## PG 18:0_16:0

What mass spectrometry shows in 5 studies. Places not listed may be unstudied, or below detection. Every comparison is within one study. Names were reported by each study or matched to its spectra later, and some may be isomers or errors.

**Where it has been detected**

- feces (Homo sapiens)	1 study
- RCC4 cells (Homo sapiens)	1 study
- dorsolateral prefrontal cortex (Homo sapiens)	1 study
- blood serum (Mus musculus)	1 study
- bone marrow-derived macrophages (Mus musculus)	1 study

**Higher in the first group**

- high-fat diet vs chow diet, both with plain water — serum of adult male C57BL/6 mice — 3.2× (n=11)

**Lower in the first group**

- colorectal adenoma vs healthy controls — human feces — 8.6× (n=30)
- colorectal cancer vs healthy controls — human feces — 5.1× (n=30)